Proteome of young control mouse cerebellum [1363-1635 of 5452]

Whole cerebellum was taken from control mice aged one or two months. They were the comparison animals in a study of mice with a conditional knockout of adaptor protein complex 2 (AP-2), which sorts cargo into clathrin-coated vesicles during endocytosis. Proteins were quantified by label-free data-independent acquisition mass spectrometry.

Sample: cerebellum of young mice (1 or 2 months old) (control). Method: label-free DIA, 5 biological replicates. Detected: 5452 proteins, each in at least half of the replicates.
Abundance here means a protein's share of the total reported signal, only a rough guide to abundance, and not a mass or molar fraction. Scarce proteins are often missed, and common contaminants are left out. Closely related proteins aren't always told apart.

| Rank | Gene | Protein | Abundance (ppm) |
| --- | --- | --- | --- |
| 1363 | Strip2 | Striatin-interacting proteins 2 | 91 |
| 1364 | Thyn1 | Thymocyte nuclear protein 1 | 91 |
| 1365 | Rps8 | Small ribosomal subunit protein eS8 | 91 |
| 1366 | Cyb5a | Cytochrome b5 | 91 |
| 1367 | Fat2 | Protocadherin Fat 2 | 91 |
| 1368 | Ugp2 | UTP--glucose-1-phosphate uridylyltransferase | 91 |
| 1369 | Hspa12b | Heat shock 70 kDa protein 12B | 91 |
| 1370 | Ephx1 | Epoxide hydrolase 1 | 91 |
| 1371 | Slc17a6 | Vesicular glutamate transporter 2 | 91 |
| 1372 | Tfam | Transcription factor A, mitochondrial | 90 |
| 1373 | Macf1 | Microtubule-actin cross-linking factor 1, isoforms 1/2/3/4 | 90 |
| 1374 | Atg7 | Ubiquitin-like modifier-activating enzyme ATG7 | 90 |
| 1375 | Strn | Striatin | 90 |
| 1376 | Nup62 | Nuclear pore glycoprotein p62 | 90 |
| 1377 | Agk | Acylglycerol kinase, mitochondrial | 90 |
| 1378 | Mesd | LRP chaperone MESD | 90 |
| 1379 | Tsn | Translin | 90 |
| 1380 | Slc25a25 | Mitochondrial adenyl nucleotide antiporter SLC25A25 | 90 |
| 1381 | Gstm5 | Glutathione S-transferase Mu 5 | 90 |
| 1382 | Zbtb18 | Zinc finger and BTB domain-containing protein 18 | 89 |
| 1383 | Mef2d | Myocyte-specific enhancer factor 2D | 89 |
| 1384 | Psd3 | PH and SEC7 domain-containing protein 3 | 89 |
| 1385 | Fech | Ferrochelatase, mitochondrial | 89 |
| 1386 | Psmd14 | 26S proteasome non-ATPase regulatory subunit 14 | 89 |
| 1387 | Acot11 | Acyl-coenzyme A thioesterase 11 | 89 |
| 1388 | Maoa | Amine oxidase [flavin-containing] A | 89 |
| 1389 | Trappc5 | Trafficking protein particle complex subunit 5 | 89 |
| 1390 | Atcay | Caytaxin | 89 |
| 1391 | Rps6ka5 | Ribosomal protein S6 kinase alpha-5 | 89 |
| 1392 | Ube2k | Ubiquitin-conjugating enzyme E2 K | 89 |
| 1393 | Ezr | Ezrin | 89 |
| 1394 | Gk | Glycerol kinase | 88 |
| 1395 | Prrt2 | Proline-rich transmembrane protein 2 | 88 |
| 1396 | Madd | MAP kinase-activating death domain protein | 88 |
| 1397 | Map1lc3a | Microtubule-associated protein 1 light chain 3 alpha | 88 |
| 1398 | Grm4 | Metabotropic glutamate receptor 4 | 88 |
| 1399 | Endog | Endonuclease G, mitochondrial | 88 |
| 1400 | Me1 | NADP-dependent malic enzyme | 88 |
| 1401 | Git1 | ARF GTPase-activating protein GIT1 | 88 |
| 1402 | Srgap3 | SLIT-ROBO Rho GTPase-activating protein 3 | 88 |
| 1403 | Ap1m1 | AP-1 complex subunit mu-1 | 88 |
| 1404 | Rpl36a | Large ribosomal subunit protein eL42 | 88 |
| 1405 | Bzw2 | eIF5-mimic protein 1 | 87 |
| 1406 | Nap1l1 | Nucleosome assembly protein 1-like 1 | 87 |
| 1407 | Kcnma1 | Calcium-activated potassium channel subunit alpha-1 | 87 |
| 1408 | Rabggta | Geranylgeranyl transferase type-2 subunit alpha | 87 |
| 1409 | Cops6 | COP9 signalosome complex subunit 6 | 87 |
| 1410 | Ctsa | Lysosomal protective protein | 87 |
| 1411 | Eif3b | Eukaryotic translation initiation factor 3 subunit B | 87 |
| 1412 | Rps29 | Small ribosomal subunit protein uS14 | 87 |
| 1413 | Itpa | Inosine triphosphate pyrophosphatase | 87 |
| 1414 | Dclk1 | Serine/threonine-protein kinase DCLK1 | 87 |
| 1415 | Arfgap2 | ADP-ribosylation factor GTPase-activating protein 2 | 87 |
| 1416 | Akr1b8 | Aldose reductase-related protein 2 | 87 |
| 1417 | Cab39 | Calcium-binding protein 39 | 87 |
| 1418 | Pdcd10 | Programmed cell death protein 10 | 87 |
| 1419 | Sec31a | Protein transport protein Sec31A | 87 |
| 1420 | Csnk2a2 | Casein kinase II subunit alpha' | 87 |
| 1421 | Fahd2a | Oxaloacetate tautomerase Fahd2a, mitochondrial | 87 |
| 1422 | Klc1 | Kinesin light chain 1 | 87 |
| 1423 | Ncln | BOS complex subunit NCLN | 87 |
| 1424 | Rps14 | Small ribosomal subunit protein uS11 | 87 |
| 1425 | Slc6a17 | Sodium-dependent neutral amino acid transporter SLC6A17 | 87 |
| 1426 | Usp7 | Ubiquitin carboxyl-terminal hydrolase 7 | 86 |
| 1427 | Lactb2 | Endoribonuclease LACTB2 | 86 |
| 1428 | Abhd12 | Lysophosphatidylserine lipase ABHD12 | 86 |
| 1429 | Flna | Filamin-A | 86 |
| 1430 | Hmgn3 | High mobility group nucleosome-binding domain-containing protein 3 | 86 |
| 1431 | Nars1 | Asparagine--tRNA ligase, cytoplasmic | 86 |
| 1432 | Micu3 | Calcium uptake protein 3, mitochondrial | 86 |
| 1433 | Slc4a10 | Sodium-driven chloride bicarbonate exchanger | 86 |
| 1434 | Znf207 | BUB3-interacting and GLEBS motif-containing protein ZNF207 | 86 |
| 1435 | Wdr82 | WD repeat-containing protein 82 | 86 |
| 1436 | Anxa7 | Annexin A7 | 86 |
| 1437 | Cyb5r3 | NADH-cytochrome b5 reductase 3 | 86 |
| 1438 | Sf3b6 | Splicing factor 3B subunit 6 | 85 |
| 1439 | Pmm2 | Phosphomannomutase 2 | 85 |
| 1440 | Atxn2l | Ataxin-2-like protein | 85 |
| 1441 | Pex5l | PEX5-related protein | 85 |
| 1442 | Ppp1ca | Serine/threonine-protein phosphatase PP1-alpha catalytic subunit | 85 |
| 1443 | Pgam5 | Serine/threonine-protein phosphatase PGAM5, mitochondrial | 85 |
| 1444 | Ociad1 | OCIA domain-containing protein 1 | 85 |
| 1445 | Abcb1a | ATP-dependent translocase ABCB1 | 85 |
| 1446 | Nckipsd | NCK-interacting protein with SH3 domain | 85 |
| 1447 | Jam3 | Junctional adhesion molecule C | 85 |
| 1448 | Aak1 | AP2-associated protein kinase 1 | 85 |
| 1449 | Plxnb2 | Plexin-B2 | 85 |
| 1450 | Top2b | DNA topoisomerase 2-beta | 85 |
| 1451 | Acap2 | Arf-GAP with coiled-coil, ANK repeat and PH domain-containing protein 2 | 84 |
| 1452 | Sirt5 | NAD-dependent protein deacylase sirtuin-5, mitochondrial | 84 |
| 1453 | Pin1 | Peptidyl-prolyl cis-trans isomerase NIMA-interacting 1 | 84 |
| 1454 | Ufd1 | Ubiquitin recognition factor in ER-associated degradation protein 1 | 84 |
| 1455 | Dgke | Diacylglycerol kinase epsilon | 84 |
| 1456 | Pakap | PALM2-AKAP2 fusion protein | 84 |
| 1457 | Rab12 | Ras-related protein Rab-12 | 84 |
| 1458 | Irf2bpl | Probable E3 ubiquitin-protein ligase IRF2BPL | 84 |
| 1459 | Fto | Alpha-ketoglutarate-dependent dioxygenase FTO | 84 |
| 1460 | Pacsin2 | Protein kinase C and casein kinase substrate in neurons protein 2 | 84 |
| 1461 | Hsd11b1 | 11-beta-hydroxysteroid dehydrogenase 1 | 84 |
| 1462 | U2af2 | Splicing factor U2AF 65 kDa subunit | 84 |
| 1463 | Fxr1 | RNA-binding protein FXR1 | 84 |
| 1464 | Rock2 | Rho-associated protein kinase 2 | 84 |
| 1465 | Rpn2 | Dolichyl-diphosphooligosaccharide--protein glycosyltransferase subunit 2 | 84 |
| 1466 | Lgi3 | Leucine-rich repeat LGI family member 3 | 84 |
| 1467 | Thrap3 | Thyroid hormone receptor-associated protein 3 | 84 |
| 1468 | Chchd6 | MICOS complex subunit Mic25 | 84 |
| 1469 | Mthfd1l | Monofunctional C1-tetrahydrofolate synthase, mitochondrial | 83 |
| 1470 | Bcl2l1 | Bcl-2-like protein 1 | 83 |
| 1471 | G3bp1 | Ras GTPase-activating protein-binding protein 1 | 83 |
| 1472 | Pycr2 | Pyrroline-5-carboxylate reductase 2 | 83 |
| 1473 | Pfdn5 | Prefoldin subunit 5 | 83 |
| 1474 | Celf2 | CUGBP Elav-like family member 2 | 83 |
| 1475 | Mta2 | Metastasis-associated protein MTA2 | 83 |
| 1476 | Rap1gap | Rap1 GTPase-activating protein 1 | 83 |
| 1477 | Pck2 | Phosphoenolpyruvate carboxykinase [GTP], mitochondrial | 83 |
| 1478 | Adss2 | Adenylosuccinate synthetase isozyme 2 | 83 |
| 1479 | H2bc14/H2bc9/H2bc18/… | Histone H2B type 1-M | 83 |
| 1480 | Ppif | Peptidyl-prolyl cis-trans isomerase F, mitochondrial | 82 |
| 1481 | Them4 | Acyl-coenzyme A thioesterase THEM4 | 82 |
| 1482 | Gpx1 | Glutathione peroxidase 1 | 82 |
| 1483 | Psmd2 | 26S proteasome non-ATPase regulatory subunit 2 | 82 |
| 1484 | Efl1 | Elongation factor-like GTPase 1 | 82 |
| 1485 | Negr1 | Neuronal growth regulator 1 | 82 |
| 1486 | Gja1 | Gap junction alpha-1 protein | 82 |
| 1487 | Cmpk2 | UMP-CMP kinase 2, mitochondrial | 82 |
| 1488 | Prmt1 | Protein arginine N-methyltransferase 1 | 82 |
| 1489 | Tusc3 | Dolichyl-diphosphooligosaccharide--protein glycosyltransferase subunit TUSC3 | 82 |
| 1490 | Farsa | Phenylalanine--tRNA ligase alpha subunit | 82 |
| 1491 | Tecpr1 | Tectonin beta-propeller repeat-containing protein 1 | 82 |
| 1492 | Epb41 | Protein 4.1 | 82 |
| 1493 | Mmgt1 | ER membrane protein complex subunit 5 | 81 |
| 1494 | Nlgn2 | Neuroligin-2 | 81 |
| 1495 | Pabpn1 | Polyadenylate-binding protein 2 | 81 |
| 1496 | Rims1 | Regulating synaptic membrane exocytosis protein 1 | 81 |
| 1497 | Fnbp1 | Formin-binding protein 1 | 81 |
| 1498 | Ap3m2 | AP-3 complex subunit mu-2 | 81 |
| 1499 | Sf3b1 | Splicing factor 3B subunit 1 | 81 |
| 1500 | Rpl22 | Large ribosomal subunit protein eL22 | 81 |
| 1501 | Dgkg | Diacylglycerol kinase gamma | 81 |
| 1502 | Ilkap | Integrin-linked kinase-associated serine/threonine phosphatase 2C | 81 |
| 1503 | Tuba3a | Tubulin alpha-3 chain | 81 |
| 1504 | Ube2e3/Ube2e2 | Ubiquitin-conjugating enzyme E2 E3 | 80 |
| 1505 | Psmf1 | Proteasome inhibitor PI31 subunit | 80 |
| 1506 | Abi2 | Abl interactor 2 | 80 |
| 1507 | Pi4ka | Phosphatidylinositol 4-kinase alpha | 80 |
| 1508 | Ndufb2 | NADH dehydrogenase [ubiquinone] 1 beta subcomplex subunit 2, mitochondrial | 80 |
| 1509 | Rrbp1 | Ribosome-binding protein 1 | 80 |
| 1510 | Nudt3 | Diphosphoinositol polyphosphate phosphohydrolase 1 | 80 |
| 1511 | Golga4 | Golgin subfamily A member 4 | 80 |
| 1512 | Fbl | rRNA 2'-O-methyltransferase fibrillarin | 80 |
| 1513 | Wdr47 | WD repeat-containing protein 47 | 80 |
| 1514 | Srsf6 | Serine/arginine-rich splicing factor 6 | 80 |
| 1515 | Dctn5 | Dynactin subunit 5 | 80 |
| 1516 | Atl2 | Atlastin-2 | 80 |
| 1517 | Wdr77 | Methylosome protein WDR77 | 79 |
| 1518 | Chgb | Secretogranin-1 | 79 |
| 1519 | Ehd3 | EH domain-containing protein 3 | 79 |
| 1520 | Rap1gap2 | Rap1 GTPase-activating protein 2 | 79 |
| 1521 | Ide | Insulin-degrading enzyme | 79 |
| 1522 | Nnt | NAD(P) transhydrogenase, mitochondrial | 79 |
| 1523 | Appl1 | DCC-interacting protein 13-alpha | 79 |
| 1524 | Ube2d3 | Ubiquitin-conjugating enzyme E2 D3 | 79 |
| 1525 | Sncg | Gamma-synuclein | 79 |
| 1526 | Nmral1 | NmrA-like family domain-containing protein 1 | 79 |
| 1527 | Pacs2 | Phosphofurin acidic cluster sorting protein 2 | 79 |
| 1528 | Zranb2 | Zinc finger Ran-binding domain-containing protein 2 | 79 |
| 1529 | Huwe1 | E3 ubiquitin-protein ligase HUWE1 | 79 |
| 1530 | Prune1 | Exopolyphosphatase PRUNE1 | 79 |
| 1531 | Iars1 | Isoleucine--tRNA ligase, cytoplasmic | 79 |
| 1532 | Prpf6 | Pre-mRNA-processing factor 6 | 79 |
| 1533 | Nit1 | Deaminated glutathione amidase | 79 |
| 1534 | Glrx5 | Glutaredoxin-related protein 5, mitochondrial | 79 |
| 1535 | Gak | Cyclin-G-associated kinase | 79 |
| 1536 | Serpinh1 | Serpin H1 | 79 |
| 1537 | Map6d1 | MAP6 domain-containing protein 1 | 78 |
| 1538 | Csad | Cysteine sulfinic acid decarboxylase | 78 |
| 1539 | Selenom | Selenoprotein M | 78 |
| 1540 | Rab23 | Ras-related protein Rab-23 | 78 |
| 1541 | Galk1 | Galactokinase | 78 |
| 1542 | Elmo2 | Engulfment and cell motility protein 2 | 78 |
| 1543 | Wdr20 | WD repeat-containing protein 20 | 78 |
| 1544 | Pls3 | Plastin-3 | 78 |
| 1545 | Pmpca | Mitochondrial-processing peptidase subunit alpha | 78 |
| 1546 | Ndufs4 | NADH dehydrogenase [ubiquinone] iron-sulfur protein 4, mitochondrial | 78 |
| 1547 | Rraga | Ras-related GTP-binding protein A | 78 |
| 1548 | Diras2 | GTP-binding protein Di-Ras2 | 78 |
| 1549 | Igsf11 | Immunoglobulin superfamily member 11 | 78 |
| 1550 | Mlf2 | Myeloid leukemia factor 2 | 77 |
| 1551 | Plekhd1 | Pleckstrin homology domain-containing family D member 1 | 77 |
| 1552 | Alcam | CD166 antigen | 77 |
| 1553 | Kif21a | Kinesin-like protein KIF21A | 77 |
| 1554 | Cbln3 | Cerebellin-3 | 77 |
| 1555 | Gnaz | Guanine nucleotide-binding protein G(z) subunit alpha | 77 |
| 1556 | Uba5 | Ubiquitin-like modifier-activating enzyme 5 | 76 |
| 1557 | Glyr1 | Cytokine-like nuclear factor N-PAC | 76 |
| 1558 | Mtarc2 | Mitochondrial amidoxime reducing component 2 | 76 |
| 1559 | Dnajc6 | Auxilin | 76 |
| 1560 | Yif1b | Protein YIF1B | 76 |
| 1561 | Rras | Ras-related protein R-Ras | 76 |
| 1562 | Rab10 | Ras-related protein Rab-10 | 76 |
| 1563 | Serbp1 | SERPINE1 mRNA-binding protein 1 | 76 |
| 1564 | Eftud2 | 116 kDa U5 small nuclear ribonucleoprotein component | 76 |
| 1565 | Tmsb4x | Thymosin beta-4 | 76 |
| 1566 | Gart | Trifunctional purine biosynthetic protein adenosine-3 | 76 |
| 1567 | Tle3 | Transducin-like enhancer protein 3 | 75 |
| 1568 | Hsdl2 | Hydroxysteroid dehydrogenase-like protein 2 | 75 |
| 1569 | Nceh1 | Neutral cholesterol ester hydrolase 1 | 75 |
| 1570 | Phf5a | PHD finger-like domain-containing protein 5A | 75 |
| 1571 | Trir | Telomerase RNA component interacting RNase | 75 |
| 1572 | Eif3f | Eukaryotic translation initiation factor 3 subunit F | 75 |
| 1573 | Rab4a | Ras-related protein Rab-4A | 75 |
| 1574 | Hip1r | Huntingtin-interacting protein 1-related protein | 75 |
| 1575 | Ttc7b | Tetratricopeptide repeat protein 7B | 75 |
| 1576 | Agpat1 | 1-acyl-sn-glycerol-3-phosphate acyltransferase alpha | 75 |
| 1577 | Slc6a1 | Sodium- and chloride-dependent GABA transporter 1 | 75 |
| 1578 | Trnt1 | CCA tRNA nucleotidyltransferase 1, mitochondrial | 75 |
| 1579 | Slc38a3 | Sodium-coupled neutral amino acid transporter 3 | 75 |
| 1580 | Suox | Sulfite oxidase, mitochondrial | 75 |
| 1581 | Ap3d1 | AP-3 complex subunit delta-1 | 75 |
| 1582 | Rbbp9 | Serine hydrolase RBBP9 | 75 |
| 1583 | Vcpip1 | Deubiquitinating protein VCPIP1 | 75 |
| 1584 | Ddx19a | ATP-dependent RNA helicase DDX19A | 75 |
| 1585 | Tnpo1 | Transportin-1 | 75 |
| 1586 | Snx4 | Sorting nexin-4 | 75 |
| 1587 | Srm | Spermidine synthase | 74 |
| 1588 | Arpin | Arpin | 74 |
| 1589 | Hook3 | Protein Hook homolog 3 | 74 |
| 1590 | Ckap5 | Cytoskeleton-associated protein 5 | 74 |
| 1591 | Rheb | GTP-binding protein Rheb | 74 |
| 1592 | Rimoc1 | RAB7A-interacting MON1-CCZ1 complex subunit 1 | 74 |
| 1593 | Arcn1 | Coatomer subunit delta | 74 |
| 1594 | Itgav | Integrin alpha-V | 74 |
| 1595 | Brsk1 | Serine/threonine-protein kinase BRSK1 | 74 |
| 1596 | Tmem109 | Voltage-gated monoatomic cation channel TMEM109 | 74 |
| 1597 | Sec13 | Protein SEC13 homolog | 74 |
| 1598 | Actr3b | Actin-related protein 3B | 74 |
| 1599 | Mob4 | MOB-like protein phocein | 74 |
| 1600 | Ptbp1 | Polypyrimidine tract-binding protein 1 | 74 |
| 1601 | Wasf3 | Actin-binding protein WASF3 | 74 |
| 1602 | Nudc | Nuclear migration protein nudC | 73 |
| 1603 | Pdcd5 | Programmed cell death protein 5 | 73 |
| 1604 | Arhgap32 | Rho GTPase-activating protein 32 | 73 |
| 1605 | Abhd14b | Putative protein-lysine deacylase ABHD14B | 73 |
| 1606 | Ttc1 | Tetratricopeptide repeat protein 1 | 73 |
| 1607 | Mettl26 | Methyltransferase-like 26 | 73 |
| 1608 | Padi2 | Protein-arginine deiminase type-2 | 73 |
| 1609 | Agap1 | Arf-GAP with GTPase, ANK repeat and PH domain-containing protein 1 | 73 |
| 1610 | Asns | Asparagine synthetase [glutamine-hydrolyzing] | 73 |
| 1611 | Usp14 | Ubiquitin carboxyl-terminal hydrolase 14 | 73 |
| 1612 | Q8VE95 | UPF0598 protein C8orf82 homolog | 73 |
| 1613 | Ppm1h | Protein phosphatase 1H | 73 |
| 1614 | Slc2a3 | Solute carrier family 2, facilitated glucose transporter member 3 | 73 |
| 1615 | Vat1 | Synaptic vesicle membrane protein VAT-1 homolog | 73 |
| 1616 | Cntfr | Ciliary neurotrophic factor receptor subunit alpha | 73 |
| 1617 | Nudt5 | ADP-sugar pyrophosphatase | 73 |
| 1618 | Ubr4 | E3 ubiquitin-protein ligase UBR4 | 72 |
| 1619 | Banf1 | Barrier-to-autointegration factor | 72 |
| 1620 | Asl | Argininosuccinate lyase | 72 |
| 1621 | Pogz | Pogo transposable element with ZNF domain | 72 |
| 1622 | Atad3a | ATPase family AAA domain-containing protein 3A | 72 |
| 1623 | Rab3gap1 | Rab3 GTPase-activating protein catalytic subunit | 72 |
| 1624 | Ube2m | NEDD8-conjugating enzyme Ubc12 | 72 |
| 1625 | Nisch | Nischarin | 72 |
| 1626 | Acy1 | Aminoacylase-1 | 72 |
| 1627 | Tpm1 | Tropomyosin alpha-1 chain | 72 |
| 1628 | Lysmd1 | LysM and putative peptidoglycan-binding domain-containing protein 1 | 72 |
| 1629 | Myh14 | Myosin-14 | 72 |
| 1630 | Cpe | Carboxypeptidase E | 72 |
| 1631 | Mbnl1 | Muscleblind-like protein 1 | 72 |
| 1632 | Sms | Spermine synthase | 71 |
| 1633 | Ank3 | Ankyrin-3 | 71 |
| 1634 | Snw1 | SNW domain-containing protein 1 | 71 |
| 1635 | Vps36 | Vacuolar protein-sorting-associated protein 36 | 71 |